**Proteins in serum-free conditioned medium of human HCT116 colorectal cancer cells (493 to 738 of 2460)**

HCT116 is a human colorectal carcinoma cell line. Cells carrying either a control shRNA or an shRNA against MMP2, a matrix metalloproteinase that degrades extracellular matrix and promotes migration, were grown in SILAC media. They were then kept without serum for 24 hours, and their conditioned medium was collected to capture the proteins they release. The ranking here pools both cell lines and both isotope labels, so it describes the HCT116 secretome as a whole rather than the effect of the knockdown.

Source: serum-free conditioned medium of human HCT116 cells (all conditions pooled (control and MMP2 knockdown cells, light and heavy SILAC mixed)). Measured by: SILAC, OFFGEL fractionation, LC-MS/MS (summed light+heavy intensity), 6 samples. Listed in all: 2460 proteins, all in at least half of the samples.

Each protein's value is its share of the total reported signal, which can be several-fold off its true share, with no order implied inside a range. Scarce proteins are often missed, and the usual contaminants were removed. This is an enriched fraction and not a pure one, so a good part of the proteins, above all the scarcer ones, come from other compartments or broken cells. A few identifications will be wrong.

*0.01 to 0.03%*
- AARS1, Alanine--tRNA ligase, cytoplasmic; annotated in: cytoplasm and nucleus
- ACIN1, Apoptotic chromatin condensation inducer in the nucleus; annotated in: nucleus and nucleoplasm
- ACTL6A, Actin-like protein 6A; annotated in: nucleus
- ACTR2, Actin-related protein 2; annotated in: cytoplasm and cytoskeleton
- ADAM17, Disintegrin and metalloproteinase domain-containing protein 17; annotated in: cell membrane
- ADK, Adenosine kinase; annotated in: nucleus and cytoplasm
- ADSL, Adenylosuccinate lyase
- AHNAK, Neuroblast differentiation-associated protein AHNAK; annotated in: nucleus
- AIFM1, Apoptosis-inducing factor 1, mitochondrial; annotated in: mitochondrion and cytoplasm
- AKR1B1, Aldo-keto reductase family 1 member B1; annotated in: cytoplasm
- ALDH1A3, Retinaldehyde dehydrogenase 3; annotated in: cytoplasm
- ALDH9A1, 4-trimethylaminobutyraldehyde dehydrogenase; annotated in: cytoplasm and cytosol
- ALYREF, THO complex subunit 4; annotated in: nucleus and cytoplasm
- ANP32E, Acidic leucine-rich nuclear phosphoprotein 32 family member E; annotated in: cytoplasm and nucleus
- AP2A1, AP-2 complex subunit alpha-1; annotated in: cell membrane and membrane
- ARF1/ARF3/ARF5, ADP-ribosylation factor 1; annotated in: Golgi and synapse
- ARPC1B, Actin-related protein 2/3 complex subunit 1B; annotated in: cytoplasm and cytoskeleton
- ARPC2, Actin-related protein 2/3 complex subunit 2; annotated in: cytoplasm and cytoskeleton
- ATP6AP1, V-type proton ATPase subunit S1; annotated in: endoplasmic reticulum and cytoplasmic vesicle
- ATP6AP2, Renin receptor; annotated in: endoplasmic reticulum and lysosome
- BAG2, BAG family molecular chaperone regulator 2
- BANF1, Barrier-to-autointegration factor; annotated in: nucleus and chromosome
- BLMH, Bleomycin hydrolase; annotated in: cytoplasm and cytoplasmic granule
- BLVRB, Flavin reductase (NADPH); annotated in: cytoplasm
- BMP1, Bone morphogenetic protein 1; annotated in: Golgi and secreted
- BPNT1, 3'(2'),5'-bisphosphate nucleotidase 1
- BTD, Biotinidase; annotated in: secreted and extracellular space
- BTF3L4, Transcription factor BTF3 homolog 4
- BUB3, Mitotic checkpoint protein BUB3; annotated in: nucleus and chromosome
- CAPG, Macrophage-capping protein; annotated in: nucleus and cytoplasm
- CARS1, Cysteine--tRNA ligase, cytoplasmic; annotated in: cytoplasm
- CBX1, Chromobox protein homolog 1; annotated in: nucleus
- CFL2, Cofilin-2; annotated in: nucleus and cytoplasm
- CLIC4, Chloride intracellular channel protein 4; annotated in: cytoplasm and cytoskeleton
- CLSTN3, Calsyntenin-3; annotated in: postsynaptic cell membrane and endoplasmic reticulum
- CMPK1, UMP-CMP kinase; annotated in: nucleus and cytoplasm
- CNDP2, Cytosolic non-specific dipeptidase; annotated in: cytoplasm
- CNN2, Calponin-2
- CNN3, Calponin-3
- COCH, Cochlin; annotated in: secreted and extracellular space
- COPA, Coatomer subunit alpha; annotated in: cytoplasm and Golgi
- COPB1, Coatomer subunit beta; annotated in: cytoplasm and Golgi
- COPB2, Coatomer subunit beta'; annotated in: cytoplasm and cytosol
- COPG1, Coatomer subunit gamma-1; annotated in: cytoplasm and Golgi
- COPS2, COP9 signalosome complex subunit 2; annotated in: cytoplasm and nucleus
- COPS4, COP9 signalosome complex subunit 4; annotated in: cytoplasm and nucleus
- COPS6, COP9 signalosome complex subunit 6; annotated in: nucleus and cytoplasm
- CSPG4, Chondroitin sulfate proteoglycan 4; annotated in: cell membrane and apical cell membrane
- CSTB, Cystatin-B; annotated in: cytoplasm and nucleus
- CTSB, Cathepsin B; annotated in: lysosome and melanosome
- CTSD, Cathepsin D; annotated in: lysosome and melanosome
- CTSH, Pro-cathepsin H; annotated in: lysosome
- CYRIB, CYFIP-related Rac1 interactor B; annotated in: membrane and mitochondrion
- DARS1, Aspartate--tRNA ligase, cytoplasmic; annotated in: cytoplasm and cytosol
- DCTPP1, dCTP pyrophosphatase 1; annotated in: mitochondrion and nucleus
- DDX17, Probable ATP-dependent RNA helicase DDX17; annotated in: nucleus and nucleolus
- DDX42, ATP-dependent RNA helicase DDX42; annotated in: cytoplasm and nucleus
- DKK1, Dickkopf-related protein 1; annotated in: secreted
- DNAJC8, DnaJ homolog subfamily C member 8; annotated in: nucleus
- DPP3, Dipeptidyl peptidase 3; annotated in: cytoplasm and cytosol
- DPYSL2, Dihydropyrimidinase-related protein 2; annotated in: cytoplasm and cytosol
- ECI1, Enoyl-CoA delta isomerase 1, mitochondrial; annotated in: mitochondrion
- EDF1, Endothelial differentiation-related factor 1; annotated in: cytoplasm and nucleus
- EFNB2, Ephrin-B2; annotated in: cell membrane and cell junction
- EIF1AX/EIF1AY, Eukaryotic translation initiation factor 1A, X-chromosomal; annotated in: cytoplasm
- EIF3D, Eukaryotic translation initiation factor 3 subunit D; annotated in: cytoplasm
- EIF3E, Eukaryotic translation initiation factor 3 subunit E; annotated in: cytoplasm and nucleus
- EIF3G, Eukaryotic translation initiation factor 3 subunit G; annotated in: cytoplasm and nucleus
- EIF3K, Eukaryotic translation initiation factor 3 subunit K; annotated in: nucleus and cytoplasm
- EIF3L, Eukaryotic translation initiation factor 3 subunit L; annotated in: cytoplasm
- EIF4A2, Eukaryotic initiation factor 4A-II
- EIF5, Eukaryotic translation initiation factor 5; annotated in: cytoplasm
- EIF5B, Eukaryotic translation initiation factor 5B; annotated in: cytoplasm
- ELOC, Elongin-C; annotated in: nucleus
- ENOPH1, Enolase-phosphatase E1; annotated in: cytoplasm and nucleus
- EPRS1, Bifunctional glutamate/proline--tRNA ligase; annotated in: cytoplasm and cytosol
- ERO1A, ERO1-like protein alpha; annotated in: endoplasmic reticulum and Golgi
- ERP29, Endoplasmic reticulum resident protein 29; annotated in: endoplasmic reticulum and melanosome
- ETF1, Eukaryotic peptide chain release factor subunit 1; annotated in: cytoplasm
- EWSR1, RNA-binding protein EWS; annotated in: nucleus and cytoplasm
- EXTL2, Exostosin-like 2; annotated in: endoplasmic reticulum and secreted
- F11R, Junctional adhesion molecule A; annotated in: cell junction and tight junction
- FDPS, Farnesyl pyrophosphate synthase; annotated in: cytoplasm
- FEN1, Flap endonuclease 1; annotated in: nucleus and nucleolus
- FH, Fumarate hydratase, mitochondrial; annotated in: mitochondrion and cytoplasm
- FKBP5, Peptidyl-prolyl cis-trans isomerase FKBP5; annotated in: cytoplasm and nucleus
- FMC1/LUC7L2, Protein FMC1 homolog; annotated in: mitochondrion
- G3BP2, Ras GTPase-activating protein-binding protein 2; annotated in: cytoplasm and stress granule
- G6PD, Glucose-6-phosphate 1-dehydrogenase; annotated in: cytoplasm and cytosol
- GATD3, Glutamine amidotransferase-like class 1 domain-containing protein 3, mitochondrial; annotated in: mitochondrion
- GBA1, Lysosomal acid glucosylceramidase; annotated in: lysosome
- GCSH, Glycine cleavage system H protein, mitochondrial; annotated in: mitochondrion
- GDA, Guanine deaminase
- GFPT1, Glutamine--fructose-6-phosphate aminotransferase [isomerizing] 1
- GFPT2, Glutamine--fructose-6-phosphate aminotransferase [isomerizing] 2
- GGCT, Gamma-glutamylcyclotransferase
- GOT2, Aspartate aminotransferase, mitochondrial; annotated in: mitochondrion and cell membrane
- GPC1, Glypican-1; annotated in: cell membrane and endosome
- GRHPR, Glyoxylate reductase/hydroxypyruvate reductase
- GSS, Glutathione synthetase
- H1-2, Histone H1.2; annotated in: nucleus and chromosome
- H2AZ2/H2AZ1, Histone H2A.V; annotated in: nucleus and chromosome
- H3C15, Histone H3.2; annotated in: nucleus and chromosome
- HEXB, Beta-hexosaminidase subunit beta; annotated in: lysosome and cytoplasmic vesicle
- HLA-C, HLA class I histocompatibility antigen, C alpha chain; annotated in: cell membrane and endoplasmic reticulum
- HNRNPDL, Heterogeneous nuclear ribonucleoprotein D-like; annotated in: nucleus and cytoplasm
- HNRNPH1, Heterogeneous nuclear ribonucleoprotein H; annotated in: nucleus and nucleoplasm
- HNRNPR, Heterogeneous nuclear ribonucleoprotein R; annotated in: nucleus and microsome
- HS3ST1, Heparan sulfate glucosamine 3-O-sulfotransferase 1; annotated in: Golgi
- HSP90AA5P, Putative heat shock protein HSP 90-alpha A5; annotated in: cytoplasm
- IGF2R, Cation-independent mannose-6-phosphate receptor; annotated in: Golgi and endosome membrane
- IGFBP6, Insulin-like growth factor-binding protein 6; annotated in: secreted
- IMPA1, Inositol monophosphatase 1; annotated in: cytoplasm
- IPO7, Importin-7; annotated in: cytoplasm and nucleus
- ITGB1, Integrin beta-1; annotated in: cell membrane and cell projection
- KIF5B, Kinesin-1 heavy chain; annotated in: cytoplasm and cytoskeleton
- KPNA4, Importin subunit alpha-3; annotated in: cytoplasm and nucleus
- KTN1, Kinectin; annotated in: endoplasmic reticulum
- LAMA5, Laminin subunit alpha-5; annotated in: secreted and extracellular space
- LAMC2, Laminin subunit gamma-2; annotated in: secreted and extracellular space
- LDLR, Low-density lipoprotein receptor; annotated in: cell membrane and membrane
- LIF, Leukemia inhibitory factor; annotated in: secreted
- LMNB2, Lamin-B2; annotated in: nucleus
- LSM2, U6 snRNA-associated Sm-like protein LSm2; annotated in: nucleus
- MACROH2A1, Core histone macro-H2A.1; annotated in: nucleus and chromosome
- MAGOH/MAGOHB, Protein mago nashi homolog; annotated in: nucleus and cytoplasm
- MAMDC2, MAM domain-containing protein 2; annotated in: secreted and extracellular space
- MAN2A1, Alpha-mannosidase 2; annotated in: Golgi
- MAP4, Microtubule-associated protein 4; annotated in: cytoplasm and cytoskeleton
- MBTPS1, Membrane-bound transcription factor site-1 protease; annotated in: endoplasmic reticulum and Golgi
- MCM2, DNA replication licensing factor MCM2; annotated in: nucleus and chromosome
- MCM3, DNA replication licensing factor MCM3; annotated in: nucleus and chromosome
- MCM4, DNA replication licensing factor MCM4; annotated in: nucleus and chromosome
- MCTS1, Malignant T-cell-amplified sequence 1; annotated in: cytoplasm
- ME1, NADP-dependent malic enzyme; annotated in: cytoplasm
- MELTF, Melanotransferrin; annotated in: cell membrane
- METAP2, Methionine aminopeptidase 2; annotated in: cytoplasm
- MGAT5, Alpha-1,6-mannosylglycoprotein 6-beta-N-acetylglucosaminyltransferase A; annotated in: Golgi and secreted
- MINPP1, Multiple inositol polyphosphate phosphatase 1; annotated in: endoplasmic reticulum and secreted
- MIX23, Protein MIX23
- MTHFD1, C-1-tetrahydrofolate synthase, cytoplasmic; annotated in: cytoplasm
- MYDGF, Myeloid-derived growth factor; annotated in: secreted and endoplasmic reticulum
- NAA10, N-alpha-acetyltransferase 10; annotated in: cytoplasm and nucleus
- NAA50, N-alpha-acetyltransferase 50; annotated in: cytoplasm and nucleus
- NANS, N-acetylneuraminate-9-phosphate synthase
- NAXE, NAD(P)H-hydrate epimerase; annotated in: mitochondrion and secreted
- NECTIN2, Nectin-2; annotated in: cell membrane
- NECTIN3, Nectin-3; annotated in: cell membrane and postsynaptic cell membrane
- NHERF1, Na(+)/H(+) exchange regulatory cofactor NHE-RF1; annotated in: cytoplasm and apical cell membrane
- NIF3L1, NIF3-like protein 1; annotated in: cytoplasm and nucleus
- NOLC1, Nucleolar and coiled-body phosphoprotein 1; annotated in: nucleus and nucleolus
- NOMO2/NOMO1/NOMO3, BOS complex subunit NOMO2; annotated in: endoplasmic reticulum
- NPM3, Nucleoplasmin-3; annotated in: nucleus and nucleolus
- NSFL1C, NSFL1 cofactor p47; annotated in: nucleus and Golgi
- NUMA1, Nuclear mitotic apparatus protein 1; annotated in: nucleus and nucleoplasm
- OSMR, Oncostatin-M-specific receptor subunit beta; annotated in: membrane
- PAFAH1B3, Platelet-activating factor acetylhydrolase IB subunit alpha1; annotated in: cytoplasm
- PAK2, Serine/threonine-protein kinase PAK 2; annotated in: cytoplasm and nucleus
- PCDH1, Protocadherin-1; annotated in: cell junction and cell membrane
- PDCD5, Programmed cell death protein 5
- PFDN2, Prefoldin subunit 2; annotated in: nucleus and cytoplasm
- PFDN5, Prefoldin subunit 5; annotated in: nucleus and cytoplasm
- PFKP, ATP-dependent 6-phosphofructokinase, platelet type; annotated in: cytoplasm
- PITPNB, Phosphatidylinositol transfer protein beta isoform; annotated in: Golgi and endoplasmic reticulum
- PLAUR, Urokinase plasminogen activator surface receptor; annotated in: cell membrane and cell projection
- PLS3, Plastin-3; annotated in: cytoplasm
- PLXNB2, Plexin-B2; annotated in: cell membrane
- PPAT, Amidophosphoribosyltransferase
- PPID, Peptidyl-prolyl cis-trans isomerase D; annotated in: cytoplasm and nucleus
- PPIF, Peptidyl-prolyl cis-trans isomerase F, mitochondrial; annotated in: mitochondrion
- PPM1G, Protein phosphatase 1G; annotated in: cytoplasm and membrane
- PPP1R14B, Protein phosphatase 1 regulatory subunit 14B; annotated in: cytoplasm
- PRKAR1A, cAMP-dependent protein kinase type I-alpha regulatory subunit; annotated in: cell membrane
- PRNP, Major prion protein; annotated in: cell membrane and Golgi
- PROCR, Endothelial protein C receptor; annotated in: membrane
- PSMB6, Proteasome subunit beta type-6; annotated in: cytoplasm and nucleus
- PSMC2, 26S proteasome regulatory subunit 7; annotated in: cytoplasm
- PSMC3, 26S proteasome regulatory subunit 6A; annotated in: cytoplasm and nucleus
- PSMC4, 26S proteasome regulatory subunit 6B; annotated in: cytoplasm and nucleus
- PSMC5, 26S proteasome regulatory subunit 8; annotated in: cytoplasm and nucleus
- PSMD11, 26S proteasome non-ATPase regulatory subunit 11; annotated in: nucleus and cytoplasm
- PSMD14, 26S proteasome non-ATPase regulatory subunit 14
- PSMD3, 26S proteasome non-ATPase regulatory subunit 3
- PTGFRN, Prostaglandin F2 receptor negative regulator; annotated in: endoplasmic reticulum and Golgi
- PTGR1, Prostaglandin reductase 1; annotated in: cytoplasm
- PTPRS, Receptor-type tyrosine-protein phosphatase S; annotated in: cell membrane and cell projection
- RAB11A/RAB11B, Ras-related protein Rab-11A; annotated in: cell membrane and endosome membrane
- RANBP1, Ran-specific GTPase-activating protein
- RARS1, Arginine--tRNA ligase, cytoplasmic; annotated in: cytoplasm and cytosol
- RCN1, Reticulocalbin-1; annotated in: endoplasmic reticulum
- RPA1, Replication protein A 70 kDa DNA-binding subunit; annotated in: nucleus and pml body
- RPL10A, Large ribosomal subunit protein uL1; annotated in: cytoplasm
- RPL23, Large ribosomal subunit protein uL14; annotated in: cytoplasm
- RPL23A, Large ribosomal subunit protein uL23; annotated in: cytoplasm and nucleus
- RPL30, Large ribosomal subunit protein eL30; annotated in: cytoplasm
- RPL5, Large ribosomal subunit protein uL18; annotated in: cytoplasm and nucleus
- RPL7A, Large ribosomal subunit protein eL8; annotated in: cytoplasm
- RPS27A, Ubiquitin-ribosomal protein eS31 fusion protein; annotated in: cytoplasm and nucleus
- RPS3, Small ribosomal subunit protein uS3; annotated in: cytoplasm and nucleus
- RRBP1, Ribosome-binding protein 1; annotated in: endoplasmic reticulum
- RRP9, U3 small nucleolar RNA-interacting protein 2; annotated in: nucleus and nucleolus
- S100A10, Protein S100-A10
- S100A13, Protein S100-A13; annotated in: cytoplasm and secreted
- SAFB/SAFB2, Scaffold attachment factor B1; annotated in: nucleus
- SEMA3C, Semaphorin-3C; annotated in: secreted
- SEPHS1, Selenide, water dikinase 1; annotated in: cell membrane and nucleus
- SERPINB5, Serpin B5; annotated in: secreted and extracellular space
- SERPING1, Plasma protease C1 inhibitor; annotated in: secreted
- SERPINI1, Neuroserpin; annotated in: secreted and cytoplasmic vesicle
- SF3A3, Splicing factor 3A subunit 3; annotated in: nucleus
- SGTA, Small glutamine-rich tetratricopeptide repeat-containing protein alpha; annotated in: cytoplasm and nucleus
- SH3BGRL, Adapter SH3BGRL; annotated in: cytoplasm and cytosol
- SH3BGRL3, SH3 domain-binding glutamic acid-rich-like protein 3; annotated in: cytoplasm and cytosol
- SHMT2, Serine hydroxymethyltransferase, mitochondrial; annotated in: mitochondrion and cytoplasm
- SMS, Spermine synthase
- SNRPD3, Small nuclear ribonucleoprotein Sm D3; annotated in: cytoplasm and cytosol
- SPARC, SPARC; annotated in: secreted and extracellular space
- SPINT2, Kunitz-type protease inhibitor 2; annotated in: cell membrane and cytoplasm
- SRPX, Sushi repeat-containing protein SRPX; annotated in: cell surface
- SRRM2, Serine/arginine repetitive matrix protein 2; annotated in: nucleus
- SRSF7, Serine/arginine-rich splicing factor 7; annotated in: nucleus and cytoplasm
- TAGLN2, Transgelin-2
- TBL1XR1, F-box-like/WD repeat-containing protein TBL1XR1; annotated in: nucleus
- THOP1, Thimet oligopeptidase; annotated in: cytoplasm
- TMPO, Lamina-associated polypeptide 2, isoform alpha; annotated in: nucleus and chromosome
- TNFRSF6B, Tumor necrosis factor receptor superfamily member 6B; annotated in: secreted
- TOP1, DNA topoisomerase 1; annotated in: nucleus and nucleolus
- TPD52, Tumor protein D52
- TPM2, Tropomyosin beta chain; annotated in: cytoplasm and cytoskeleton
- TPM4, Tropomyosin alpha-4 chain; annotated in: cytoplasm and cytoskeleton
- TUBA1C, Tubulin alpha-1C chain; annotated in: cytoplasm and cytoskeleton
- TUBB3, Tubulin beta-3 chain; annotated in: cytoplasm and cytoskeleton
- TWF2, Twinfilin-2; annotated in: cytoplasm and cytoskeleton
- TWSG1, Twisted gastrulation protein homolog 1; annotated in: secreted
- TXNDC12, Thioredoxin domain-containing protein 12; annotated in: endoplasmic reticulum
- TXNL1, Thioredoxin-like protein 1; annotated in: cytoplasm and nucleus
- UBE2K, Ubiquitin-conjugating enzyme E2 K; annotated in: cytoplasm
- UBE2V2, Ubiquitin-conjugating enzyme E2 variant 2
- UGP2, UTP--glucose-1-phosphate uridylyltransferase; annotated in: cytoplasm
- USO1, General vesicular transport factor p115; annotated in: cytoplasm and cytosol
- VAT1, Synaptic vesicle membrane protein VAT-1 homolog; annotated in: cytoplasm and mitochondrion
- VBP1, Prefoldin subunit 3; annotated in: cytoplasm and nucleus
- VPS26A, Vacuolar protein sorting-associated protein 26A; annotated in: cytoplasm and endosome membrane
- VPS35, Vacuolar protein sorting-associated protein 35; annotated in: cytoplasm and membrane
- WDR5, WD repeat-containing protein 5; annotated in: nucleus
- YARS1, Tyrosine--tRNA ligase, cytoplasmic; annotated in: cytoplasm and nucleus